# rpt-1, 26S protease regulatory subunit 7, Neurospora crassa [Q7SDQ8]

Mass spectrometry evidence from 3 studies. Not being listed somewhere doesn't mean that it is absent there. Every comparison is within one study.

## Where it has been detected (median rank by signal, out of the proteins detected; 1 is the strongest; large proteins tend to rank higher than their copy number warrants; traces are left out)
- conidia — rank 170 of 3600 (1 study)
- mycelium — rank 310 of 3600 (1 study)
- cultured cells — rank 550 of 3200 (2 studies, 510 to 600)